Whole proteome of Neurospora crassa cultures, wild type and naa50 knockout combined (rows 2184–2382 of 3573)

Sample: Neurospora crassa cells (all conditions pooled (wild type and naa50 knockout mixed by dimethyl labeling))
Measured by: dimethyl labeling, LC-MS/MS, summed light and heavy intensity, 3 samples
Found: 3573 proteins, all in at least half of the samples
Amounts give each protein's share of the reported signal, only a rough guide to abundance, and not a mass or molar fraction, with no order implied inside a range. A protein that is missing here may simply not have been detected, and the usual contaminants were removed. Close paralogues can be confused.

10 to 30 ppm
symbol,protein
arg-14,"Amino-acid acetyltransferase, mitochondrial"
B12J7.040,Probable acetate kinase
caf-17,"Iron-sulfur cluster assembly factor IBA57 homolog, mitochondrial"
cbs-1,Trimethyllysine dioxygenase
clf-1,Pre-mRNA-splicing factor clf-1
col-20,Fungal specific transcription factor
con-8,Conidiation-specific protein 8
cot-2,Glucan synthesis regulatory protein
crf6-1,Chromodomain helicase
crf8-1,TBP associated factor
csn-2,COP9 signalosome complex subunit 2
cul-4,Ubiquitin ligase subunit CulD
cyp-10,Peptidyl-prolyl cis-trans isomerase-like 3
cyp-3,Peptidyl-prolyl cis-trans isomerase H
dbp-9,ATP-dependent RNA helicase dbp-9
dut-1,Deoxyuridine 5'-triphosphate nucleotidohydrolase
fes-4,"Iron-sulfur clusters transporter atm1, mitochondrial"
frh,FRQ-interacting RNA helicase
gpe-1,tRNA N6-adenosine threonylcarbamoyltransferase
ham-10,C2 domain-containing protein
ham-3,Striatin Pro11
kal-1,Homeobox domain-containing protein
mic-33,Putative mitochondrial 2-oxoglutarate/malate carrier protein
mig-11,Carboxyvinyl-carboxyphosphonate phosphorylmutase
mob-2b,Protein kinase activator
mrp17,Small ribosomal subunit protein bS6m
mrp2,Small ribosomal subunit protein uS14m
mrpl22,Large ribosomal subunit protein uL22m
mrpl31,Large ribosomal subunit protein mL60
mrt4,Ribosome assembly factor mrt4
NCU00004,Universal stress protein family domain-containing protein
NCU00045,PHD finger domain-containing protein
NCU00193,Mannosyltransferase
NCU00232,Lactamase_B_4 domain-containing protein
NCU00303,Smr domain-containing protein
NCU00334,3 exoribonuclease
NCU00360,NAD dependent epimerase/dehydratase
NCU00420,Uncharacterized protein
NCU00486,S-adenosylmethionine-dependent methyltransferase-like protein
NCU00562,MFS maltose permease
NCU00595,Ubiquitin thiolesterase
NCU00684,Endonuclease/Exonuclease/phosphatase
NCU00771,UBX domain-containing protein 7
NCU00833,HMG box domain-containing protein
NCU00838,3-dehydroshikimate dehydratase
NCU00868,N-acetyltransferase domain-containing protein
NCU01097,Zn(2)-C6 fungal-type domain-containing protein
NCU01119,Terpene cyclase/mutase family member
NCU01184,Pre-mRNA splicing factor cwc2
NCU01220,BAG domain-containing protein
NCU01327,M protein repeat protein
NCU01330,SacI domain-containing protein
NCU01486,Elongator complex protein 1
NCU01512,Phenylalanyl-tRNA synthetase
NCU01562,"2,4-dichlorophenoxyacetate alpha-ketoglutarate dioxygenase"
NCU01745,SPX domain-containing protein
NCU01766,Uncharacterized protein
NCU01777,PSP1 domain-containing protein
NCU01906,GCY protein
NCU01916,Mitochondrial carrier protein RIM2
NCU02079,Cyclin-dependent kinases regulatory subunit
NCU02191,"N-acetylgalactosaminide beta-1,3-galactosyltransferase"
NCU02361,"Formamidase, variant"
NCU02376,Metallo-beta-lactamase domain-containing protein
NCU02381,CDP-diacylglycerol--serine O-phosphatidyltransferase
NCU02385,THUMP domain-containing protein
NCU02473,Nucleoporin Nup44
NCU02544,ABC transporter
NCU02603,Oxidoreductase
NCU02635,Mannan polymerase complexes MNN9 subunit
NCU02753,WD repeat-containing protein
NCU02775,Velvet domain-containing protein
NCU02809,Uncharacterized protein
NCU03101,DUF1750-domain-containing protein
NCU03127,Urease
NCU03145,Oxidative stress resistance
NCU03260,Uncharacterized protein
NCU03296,F1 ATPase assembly protein 11
NCU03311,Polyadenylation factor subunit CstF64
NCU03335,ER associated DnaJ chaperone
NCU03554,Uncharacterized protein
NCU03579,Pyridoxal phosphate homeostasis protein
NCU03596,CRAL/TRIO domain-containing protein
NCU03605,Amidohydrolase
NCU03630,DUF1531-domain-containing protein
NCU03693,Oxidoreductase
NCU03735,MARVEL domain-containing protein
NCU03781,CobW domain-containing protein
NCU03793,HypA protein
NCU03799,Pre-mRNA splicing factor prp45
NCU03946,Polyadenylate-binding protein 2
NCU03956,Plus3 domain-containing protein
NCU04182,Splicing factor 3b subunit 4
NCU04237,Phosphopantothenoylcysteine decarboxylase
NCU04260,Oxidoreductase domain-containing protein
NCU04270,Btz domain-containing protein
NCU04302,Ubiquitin-conjugating enzyme E
NCU04409,Ankyrin repeat protein
NCU04429,Mitochondrial import protein mmp37
NCU04652,AP-3 complex subunit delta
NCU04783,EH domain binding protein epsin 2
NCU04814,DUF21 and CBS domain-containing protein
NCU04823,"NADP-dependent alcohol dehydrogenase C, variant"
NCU04909,S-adenosyl-L-methionine-dependent methyltransferase
NCU04983,Lathosterol oxidase
NCU05050,2-hydroxyacid dehydrogenase
NCU05069,FAD dependent oxidoreductase
NCU05151,Phosphoketolase
NCU05171,Uncharacterized protein
NCU05222,CTLH domain-containing protein
NCU05553,Uncharacterized protein
NCU05558,3-ketoacyl-CoA thiolase
NCU05791,SOM1 protein
NCU05797,U5 snRNP complex subunit
NCU05985,Glycerol-3-phosphate O-acyltransferase
NCU05986,Sucrase/ferredoxin domain-containing protein
NCU06103,Mitochondrial translation initiation factor
NCU06428,Pseudouridine synthase TruD/Pus7
NCU06662,Mitochondrial carrier protein
NCU06693,Triacylglycerol lipase
NCU06697,Sphingomyelin phosphodiesterase
NCU06787,MRG domain-containing protein
NCU06855,GYF domain-containing protein
NCU06932,F-box domain-containing protein
NCU06948,Efhand domain-containing protein
NCU07004,TFCD_C domain-containing protein
NCU07041,KRR1 small subunit processome component
NCU07321,Magnesium-dependent phosphatase
NCU07330,Transmembrane 9 superfamily member
NCU07430,MADS box protein
NCU07439,Conidiation-specific protein 6
NCU07442,Betaine aldehyde dehydrogenase
NCU07554,Structural maintenance of chromosomes protein
NCU07568,HMG box domain-containing protein
NCU07679,Structural maintenance of chromosomes protein
NCU07688,"Rho GTPase activator Rga, variant"
NCU07865,THO complex subunit Tho1
NCU07871,Pentatricopeptide repeat protein
NCU07889,Nudix hydrolase domain-containing protein
NCU07937,"Sphingoid long chain base kinase 4, variant"
NCU08005,"NADPH:adrenodoxin oxidoreductase, mitochondrial"
NCU08034,Small nuclear ribonucleoprotein U
NCU08268,TOR signaling pathway regulator
NCU08300,Uncharacterized protein
NCU08323,Bystin
NCU08334,DUF8035 domain-containing protein
NCU08339,Endosomal P24B protein
NCU08356,Acetamidase
NCU08396,Uncharacterized protein
NCU08595,Ribosome biogenesis protein
NCU08768,PKS_ER domain-containing protein
NCU08904,20S-pre-rRNA D-site endonuclease NOB1
NCU08943,3-oxoacyl-(Acyl-carrier-protein) reductase
NCU08989,ADP-ribosylation factor 1
NCU08993,HEAT repeat containing protein
NCU09006,NEDD8-activating enzyme E1 regulatory subunit
NCU09121,Vacuolar sorting protein
NCU09216,Dolichyl-diphosphooligosaccharide--protein glycosyltransferase subunit OST2
NCU09474,Glucosamine 6-phosphate N-acetyltransferase
NCU09496,C2H2 transcription factor
NCU09517,Squalene/phytoene synthase
NCU09527,MARVEL domain-containing protein
NCU09540,Methyltranfer_dom domain-containing protein
NCU09541,ACT_7 domain-containing protein
NCU09699,Histone acetyltransferase Spt10
NCU09703,Acetolactate decarboxylase
NCU09708,PDCD2 C terminal domain-containing protein
NCU09710,Prenylcysteine lyase
NCU09748,Transcription initiation factor IIA subunit 2
NCU09754,Mitochondrial chaperone Frataxin
NCU09814,Nuclear pore complex protein
NCU09895,Thioesterase
NCU10062,WKF domain-containing protein
NCU10852,Beta-hexosaminidase
NCU11196,3-hydroxyacyl-CoA dehydrogenase
NCU11411,HRQ family protein 2
NCU12111,Sedlin
ndh-2,NADH-ubiquinone oxidoreductase chain 2
nit-2,Nitrogen catabolic enzyme regulatory protein
nog-2,Nucleolar GTP-binding protein 2
nst-2,NAD-dependent protein deacetylase
nst-5,SIR2 family histone deacetylase
os-4,MAP kinase kinase kinase
os-5,Mitogen activated protein kinase kinase
pam17,"Presequence translocated-associated motor subunit pam17, mitochondrial"
pks-3,Polyketide synthase 3
prk-10,Non-specific serine/threonine protein kinase
prk-11,Serine/threonine-protein kinase BUD32
prp-28,Pre-mRNA-splicing ATP-dependent RNA helicase prp-28
rho-4,"Rho1, variant"
rpa-2,Replication protein A-2
rpa-3,Replication protein A-3
rpc-82,DNA-directed RNA polymerase III subunit rpc-3
she-9,"Sensitive to high expression protein 9 homolog, mitochondrial"
snf5,SWI-SNF complex subunit
stk-5,Serine/threonine-protein kinase hal4
tng,Serine/threonine-protein phosphatase
trax,TRAX
utp25,U3 small nucleolar RNA-associated protein 25